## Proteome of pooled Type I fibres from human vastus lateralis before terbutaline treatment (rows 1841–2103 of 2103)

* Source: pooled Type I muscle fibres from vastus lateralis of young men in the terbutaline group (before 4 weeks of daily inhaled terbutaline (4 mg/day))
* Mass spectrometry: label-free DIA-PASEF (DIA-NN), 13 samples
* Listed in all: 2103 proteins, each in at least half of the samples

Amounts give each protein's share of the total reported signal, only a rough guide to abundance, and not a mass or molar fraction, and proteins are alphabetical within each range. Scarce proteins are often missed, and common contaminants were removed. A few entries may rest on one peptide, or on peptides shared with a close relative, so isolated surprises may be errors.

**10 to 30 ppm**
ATP-binding cassette sub-family E member 1 (ABCE1) [P61221]; AFG1-like ATPase (AFG1L) [Q8WV93]; Aminoacyl tRNA synthase complex-interacting multifunctional protein 2 (AIMP2) [Q13155]; A-kinase anchor protein 1, mitochondrial (AKAP1) [Q92667]; RAC-beta serine/threonine-protein kinase (AKT2) [P31751]; Ankyrin-2 (ANK2) [Q01484]; Amine oxidase [copper-containing] 3 (AOC3) [Q16853]; Adipocyte plasma membrane-associated protein (APMAP) [Q9HDC9]; Apolipoprotein L2 (APOL2) [Q9BQE5]; E3 ubiquitin-protein ligase ARIH1 (ARIH1) [Q9Y4X5]; PRA1 family protein 3 (ARL6IP5) [O75915]; Ubiquitin-like-conjugating enzyme ATG3 (ATG3) [Q9NT62]; ATPase inhibitor, mitochondrial (ATP5IF1) [Q9UII2]; V-type proton ATPase subunit D (ATP6V1D) [Q9Y5K8]; 3'(2'),5'-bisphosphate nucleotidase 1 (BPNT1) [O95861]; Caveolin-2 (CAV2) [P51636].
Centromere protein V (CENPV) [Q7Z7K6]; Calcineurin B homologous protein 1 (CHP1) [Q99653]; CLIP-associating protein 1 (CLASP1) [Q7Z460]; Tetranectin (CLEC3B) [P05452]; Coatomer subunit gamma-1 (COPG1) [Q9Y678]; Coatomer subunit zeta-1 (COPZ1) [P61923]; Coronin-1C (CORO1C) [Q9ULV4]; Cysteine-rich protein 2 (CRIP2) [P52943]; Cystatin-C (CST3) [P01034]; m7GpppX diphosphatase (DCPS) [Q96C86]; DCN1-like protein 2 (DCUN1D2) [Q6PH85]; Putative hydrolase DDAH2 (DDAH2) [O95865]; ATP-dependent RNA helicase DDX3X (DDX3X) [O00571]; Dehydrogenase/reductase SDR family member 7C (DHRS7C) [A6NNS2]; DnaJ homolog subfamily B member 2 (DNAJB2) [P25686]; DnaJ homolog subfamily B member 6 (DNAJB6) [O75190].
Desmoplakin (DSP) [P15924]; Dual specificity protein phosphatase 22 (DUSP22) [Q9NRW4]; Dynein light chain Tctex-type 1 (DYNLT1) [P63172]; 116 kDa U5 small nuclear ribonucleoprotein component (EFTUD2) [Q15029]; Eukaryotic translation initiation factor 3 subunit L (EIF3L) [Q9Y262]; Band 4.1-like protein 2 (EPB41L2) [O43491]; Coagulation factor XIII A chain (F13A1) [P00488]; Protein FAM136A (FAM136A) [Q96C01]; Protein FAM98A (FAM98A) [Q8NCA5]; rRNA 2'-O-methyltransferase fibrillarin (FBL) [P22087]; Fetuin-B (FETUB) [Q9UGM5]; FK506-binding protein 15 (FKBP15) [Q5T1M5]; Lysosomal alpha-glucosidase (GAA) [P10253]; Galactose-1-phosphate uridylyltransferase (GALT) [P07902]; Golgi to ER traffic protein 4 homolog (GET4) [Q7L5D6]; Glia maturation factor beta (GMFB) [P60983].
Guanine nucleotide-binding protein G(I)/G(S)/G(O) subunit gamma-12 (GNG12) [Q9UBI6]; Maleylacetoacetate isomerase (GSTZ1) [O43708]; HBS1-like protein (HBS1L) [Q9Y450]; Holocytochrome c-type synthase (HCCS) [P53701]; Protein Hook homolog 3 (HOOK3) [Q86VS8]; GTPase HRas (HRAS) [P01112]; Isoleucine--tRNA ligase, cytoplasmic (IARS1) [P41252]; Immunoglobulin heavy constant gamma 4 (IGHG4) [P01861]; Immunoglobulin kappa variable 4-1 (IGKV4-1) [P06312]; Integrin-linked kinase-associated serine/threonine phosphatase 2C (ILKAP) [Q9H0C8]; 2-hydroxyacyl-CoA lyase 2 (ILVBL) [A1L0T0]; Inositol polyphosphate 1-phosphatase (INPP1) [P49441]; Integrin alpha-1 (ITGA1) [P56199]; Integrin alpha-6 (ITGA6) [P23229]; Kinesin light chain 1 (KLC1) [Q07866]; Ragulator complex protein LAMTOR3 (LAMTOR3) [Q9UHA4].
Leucine-rich repeat-containing protein 59 (LRRC59) [Q96AG4]; LYR motif-containing protein 4 (LYRM4) [Q9HD34]; Protein mago nashi homolog (MAGOH) [P61326]; MAPK-interacting and spindle-stabilizing protein-like (MAPK1IP1L) [Q8NDC0]; Microtubule-associated protein RP/EB family member 3 (MAPRE3) [Q9UPY8]; Methionine--tRNA ligase, cytoplasmic (MARS1) [P56192]; Small ribosomal subunit protein mS35 (MRPS35) [P82673]; c-Myc-binding protein (MYCBP) [Q99417]; NADH dehydrogenase [ubiquinone] 1 alpha subcomplex assembly factor 3 (NDUFAF3) [Q9BU61]; Protein Niban 1 (NIBAN1) [Q9BZQ8]; BOS complex subunit NOMO3 (NOMO3) [P69849]; RNA cytosine C(5)-methyltransferase NSUN2 (NSUN2) [Q08J23]; 3-oxoacyl-[acyl-carrier-protein] synthase, mitochondrial (OXSM) [Q9NWU1]; Poly [ADP-ribose] polymerase 1 (PARP1) [P09874]; Choline-phosphate cytidylyltransferase A (PCYT1A) [P49585]; 2',5'-phosphodiesterase 12 (PDE12) [Q6L8Q7].
Pyruvate dehydrogenase phosphatase regulatory subunit, mitochondrial (PDPR) [Q8NCN5]; Pyridoxal kinase (PDXK) [O00764]; Platelet endothelial cell adhesion molecule (PECAM1) [P16284]; Platelet factor 4 (PF4) [P02776]; Phosphoribosylformylglycinamidine synthase (PFAS) [O15067]; Protein phosphatase PTC7 homolog (PPTC7) [Q8NI37]; DNA-dependent protein kinase catalytic subunit (PRKDC) [P78527]; Protein PRRC1 (PRRC1) [Q96M27]; Polypyrimidine tract-binding protein 1 (PTBP1) [P26599]; Focal adhesion kinase 1 (PTK2) [Q05397]; Protein tyrosine phosphatase type IVA 1 (PTP4A1) [Q93096]; Glutamyl-tRNA(Gln) amidotransferase subunit A, mitochondrial (QRSL1) [Q9H0R6]; Ras-related protein Rab-18 (RAB18) [Q9NP72]; Ras-related protein Rab-35 (RAB35) [Q15286]; Ras-related protein Rab-5A (RAB5A) [P20339]; Ras-related protein Rab-5C (RAB5C) [P51148].
Ran GTPase-activating protein 1 (RANGAP1) [P46060]; Regucalcin (RGN) [Q15493]; Rho-related GTP-binding protein RhoG (RHOG) [P84095]; Large ribosomal subunit protein eL15 (RPL15) [P61313]; Large ribosomal subunit protein eL18 (RPL18) [Q07020]; Large ribosomal subunit protein eL21 (RPL21) [P46778]; Large ribosomal subunit protein uL2 (RPL8) [P62917]; Small ribosomal subunit protein eS24 (RPS24) [P62847]; Reticulon-3 (RTN3) [O95197]; RNA transcription, translation and transport factor protein (RTRAF) [Q9Y224]; Secretory carrier-associated membrane protein 3 (SCAMP3) [O14828]; Selenoprotein F (SELENOF) [O60613]; Kallistatin (SERPINA4) [P29622]; Actin-histidine N-methyltransferase (SETD3) [Q86TU7]; Sialate O-acetylesterase (SIAE) [Q9HAT2]; Small nuclear ribonucleoprotein E (SNRPE) [P62304].
Beta-2-syntrophin (SNTB2) [Q13425]; Sorting nexin-6 (SNX6) [Q9UNH7]; Sorting nexin-9 (SNX9) [Q9Y5X1]; Serine/arginine-rich splicing factor 7 (SRSF7) [Q16629]; Transferrin receptor protein 1 (TFRC) [P02786]; Thimet oligopeptidase (THOP1) [P52888]; Mitochondrial import inner membrane translocase subunit TIM50 (TIMM50) [Q3ZCQ8]; Mitochondrial import inner membrane translocase subunit Tim8 B (TIMM8B) [Q9Y5J9]; Transmembrane emp24 domain-containing protein 9 (TMED9) [Q9BVK6]; Transmembrane protein 256 (TMEM256) [Q8N2U0]; Thiopurine S-methyltransferase (TPMT) [P51580]; EKC/KEOPS complex subunit TPRKB (TPRKB) [Q9Y3C4]; Transcription intermediary factor 1-beta (TRIM28) [Q13263]; Multifunctional methyltransferase subunit TRM112-like protein (TRMT112) [Q9UI30]; TSC22 domain family protein 1 (TSC22D1) [Q15714]; Tetratricopeptide repeat protein 1 (TTC1) [Q99614].
Ubiquitin-like modifier-activating enzyme 6 (UBA6) [A0AVT1]; Ubiquitin-like protein 7 (UBL7) [Q96S82]; Ubiquilin-1 (UBQLN1) [Q9UMX0]; Ubiquilin-4 (UBQLN4) [Q9NRR5]; UBX domain-containing protein 6 (UBXN6) [Q9BZV1]; Ubiquinol-cytochrome c reductase complex assembly factor 1 (UQCC1) [Q9NVA1]; Synaptic vesicle membrane protein VAT-1 homolog (VAT1) [Q99536]; Vacuolar protein sorting-associated protein 29 (VPS29) [Q9UBQ0]; Vacuolar protein sorting-associated protein 45 (VPS45) [Q9NRW7]; WD repeat-containing protein 44 (WDR44) [Q5JSH3].

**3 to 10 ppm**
Malonate--CoA ligase ACSF3, mitochondrial (ACSF3) [Q4G176]; Arf-GAP domain and FG repeat-containing protein 1 (AGFG1) [P52594]; 1-acyl-sn-glycerol-3-phosphate acyltransferase gamma (AGPAT3) [Q9NRZ7]; Alkyldihydroxyacetonephosphate synthase, peroxisomal (AGPS) [O00116]; AP-1 complex subunit mu-1 (AP1M1) [Q9BXS5]; AP-4 complex subunit sigma-1 (AP4S1) [Q9Y587]; Methylthioribulose-1-phosphate dehydratase (APIP) [Q96GX9]; Actin-related protein 2/3 complex subunit 1B (ARPC1B) [O15143].
BRISC and BRCA1-A complex member 2 (BABAM2) [Q9NXR7]; Complement C1s subcomponent (C1S) [P09871]; C4b-binding protein alpha chain (C4BPA) [P04003]; Calcium-binding and coiled-coil domain-containing protein 2 (CALCOCO2) [Q13137]; Carnosine synthase 1 (CARNS1) [A5YM72]; Cardiac-enriched FHL2-interacting protein (CEFIP) [Q711Q0]; Cysteine and histidine-rich domain-containing protein 1 (CHORDC1) [Q9UHD1]; Cytoskeleton-associated protein 5 (CKAP5) [Q14008].
Cytochrome c oxidase assembly factor 5 (COA5) [Q86WW8]; Death domain-containing protein CRADD (CRADD) [P78560]; Protein CREG1 (CREG1) [O75629]; Catenin alpha-1 (CTNNA1) [P35221]; Aspartate--tRNA ligase, mitochondrial (DARS2) [Q6PI48]; DDB1- and CUL4-associated factor 11 (DCAF11) [Q8TEB1]; DEP domain-containing mTOR-interacting protein (DEPTOR) [Q8TB45]; Deoxyribose-phosphate aldolase (DERA) [Q9Y315].
Dehydrogenase/reductase SDR family member 11 (DHRS11) [Q6UWP2]; Dipeptidyl peptidase 9 (DPP9) [Q86TI2]; ER membrane protein complex subunit 1 (EMC1) [Q8N766]; Protein FAM210A (FAM210A) [Q96ND0]; Ferredoxin-2, mitochondrial (FDX2) [Q6P4F2]; Fasciculation and elongation protein zeta-2 (FEZ2) [Q9UHY8]; Golgi apparatus protein 1 (GLG1) [Q92896]; Glutamine synthetase (GLUL) [P15104].
Glutathione peroxidase 7 (GPX7) [Q96SL4]; Guanosine-3',5'-bis(diphosphate) 3'-pyrophosphohydrolase MESH1 (HDDC3) [Q8N4P3]; E3 ubiquitin-protein ligase HECTD1 (HECTD1) [Q9ULT8]; Heterogeneous nuclear ribonucleoprotein A0 (HNRNPA0) [Q13151]; Homer protein homolog 3 (HOMER3) [Q9NSC5]; Heterochromatin protein 1-binding protein 3 (HP1BP3) [Q5SSJ5]; HCLS1-binding protein 3 (HS1BP3) [Q53T59]; Iron-sulfur cluster co-chaperone protein HscB (HSCB) [Q8IWL3].
Hypoxia up-regulated protein 1 (HYOU1) [Q9Y4L1]; Interferon-induced transmembrane protein 3 (IFITM3) [Q01628]; Immunoglobulin heavy variable 3-72 (IGHV3-72) [A0A0B4J1Y9]; IST1 homolog (IST1) [P53990]; Jupiter microtubule associated homolog 1 (JPT1) [Q9UK76]; Uncharacterized protein KIAA1671 (KIAA1671) [Q9BY89]; La-related protein 4 (LARP4) [Q71RC2]; Galectin-related protein (LGALSL) [Q3ZCW2].
Alpha-2-macroglobulin receptor-associated protein (LRPAP1) [P30533]; Leucine-rich repeat-containing protein 14B (LRRC14B) [A6NHZ5]; Leucine-rich repeat-containing protein 2 (LRRC2) [Q9BYS8]; Alpha-mannosidase 2C1 (MAN2C1) [Q9NTJ4]; Myristoylated alanine-rich C-kinase substrate (MARCKS) [P29966]; Monoglyceride lipase (MGLL) [Q99685]; Molybdopterin synthase catalytic subunit (MOCS2) [O96007]; Mannose-P-dolichol utilization defect 1 protein (MPDU1) [O75352].
Large ribosomal subunit protein uL4m (MRPL4) [Q9BYD3]; Large ribosomal subunit protein mL40 (MRPL40) [Q9NQ50]; Large ribosomal subunit protein mL65 (MRPS30) [Q9NP92]; NADH-ubiquinone oxidoreductase chain 1 (MT-ND1) [P03886]; Methionine synthase (MTR) [Q99707]; Protein NDRG1 (NDRG1) [Q92597]; ADP-sugar pyrophosphatase (NUDT5) [Q9UKK9]; Nucleoporin Nup43 (NUP43) [Q8NFH3].
Osteoclast-stimulating factor 1 (OSTF1) [Q92882]; cAMP-dependent protein kinase inhibitor alpha (PKIA) [P61925]; Plexin domain-containing protein 2 (PLXDC2) [Q6UX71]; Protein phosphatase 1 regulatory subunit 3D (PPP1R3D) [O95685]; Calcineurin subunit B type 1 (PPP3R1) [P63098]; Serine/threonine-protein phosphatase 6 catalytic subunit (PPP6C) [O00743]; Prolyl endopeptidase-like (PREPL) [Q4J6C6]; Protein kinase C theta type (PRKCQ) [Q04759].
Interferon-inducible double-stranded RNA-dependent protein kinase activator A (PRKRA) [O75569]; Protein arginine N-methyltransferase 1 (PRMT1) [Q99873]; Proteasome activator complex subunit 3 (PSME3) [P61289]; Prothymosin alpha (PTMA) [P06454]; Parvalbumin alpha (PVALB) [P20472]; Ras GTPase-activating protein 4 (RASA4) [O43374]; Chaperone Ric-8A (RIC8A) [Q9NPQ8]; Aminopeptidase B (RNPEP) [Q9H4A4].
Large ribosomal subunit protein eL28 (RPL28) [P46779]; Large ribosomal subunit protein eL30 (RPL30) [P62888]; Large ribosomal subunit protein uL29 (RPL35) [P42766]; Ribosomal protein uL3-like (RPL3L) [Q92901]; Small ribosomal subunit protein uS15 (RPS13) [P62277]; Small ribosomal subunit protein uS12 (RPS23) [P62266]; Small ribosomal subunit protein uS7 (RPS5) [P46782]; Small ribosomal subunit protein eS7 (RPS7) [P62081].
Selenide, water dikinase 2 (SEPHS2) [Q99611]; Thyroxine-binding globulin (SERPINA7) [P05543]; Splicing factor 3B subunit 2 (SF3B2) [Q13435]; Leucine-rich repeat protein SHOC-2 (SHOC2) [Q9UQ13]; Alpha-synuclein (SNCA) [P37840]; Gamma-synuclein (SNCG) [O76070]; Sorting nexin-1 (SNX1) [Q13596]; Sorting nexin-12 (SNX12) [Q9UMY4].
Serine/arginine-rich splicing factor 5 (SRSF5) [Q13243]; Serine/threonine-protein kinase 24 (STK24) [Q9Y6E0]; SUN domain-containing protein 2 (SUN2) [Q9UH99]; Synapse-associated protein 1 (SYAP1) [Q96A49]; TBC1 domain family member 4 (TBC1D4) [O60343]; Protein TFG (TFG) [Q92734]; Thymosin beta-10 (TMSB10) [P63313]; E3 ubiquitin/ISG15 ligase TRIM25 (TRIM25) [Q14258].
E3 ubiquitin-protein ligase TRIM63 (TRIM63) [Q969Q1]; Translin-associated protein X (TSNAX) [Q99598]; Thymidine phosphorylase (TYMP) [P19971]; Splicing factor U2AF 65 kDa subunit (U2AF2) [P26368]; (E3-independent) E2 ubiquitin-conjugating enzyme (UBE2O) [Q9C0C9]; Ubiquitin-conjugating enzyme E2 variant 1 (UBE2V1) [Q13404]; Ubiquitin domain-containing protein UBFD1 (UBFD1) [O14562]; Ubiquilin-2 (UBQLN2) [Q9UHD9].
E3 ubiquitin-protein ligase UBR4 (UBR4) [Q5T4S7]; Ubiquitin carboxyl-terminal hydrolase 10 (USP10) [Q14694]; Utrophin (UTRN) [P46939]; WASH complex subunit 2A (WASHC2A) [Q641Q2].

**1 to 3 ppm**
ABC-type organic anion transporter ABCA8 (ABCA8) [O94911]; AP-2 complex subunit alpha-1 (AP2A1) [O95782]; Coiled-coil domain-containing protein 43 (CCDC43) [Q96MW1]; Mitofusin-1 (MFN1) [Q8IWA4]; Methylthioribose-1-phosphate isomerase (MRI1) [Q9BV20]; Myosin light chain kinase 3 (MYLK3) [Q32MK0]; Small acidic protein (SMAP) [O00193]; Signal recognition particle 14 kDa protein (SRP14) [P37108]; Serine/threonine-protein kinase ULK3 (ULK3) [Q6PHR2].